Gly-Glu-Arg

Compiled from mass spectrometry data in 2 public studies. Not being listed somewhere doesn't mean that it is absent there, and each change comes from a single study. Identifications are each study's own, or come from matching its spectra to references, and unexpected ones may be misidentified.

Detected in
- cecal contents (Mus musculus) | 1 study
- cecal contents (Mus musculus with Eggerthella lenta) | 1 study
- large intestine contents (Mus musculus) | 1 study
- large intestine contents (Mus musculus with Eggerthella lenta) | 1 study
- small intestine contents (Mus musculus) | 1 study
- small intestine contents (Mus musculus with Eggerthella lenta) | 1 study
- small intestine lumen (microbial community with Homo sapiens) | 1 study
- stool (microbial community with Homo sapiens) | 1 study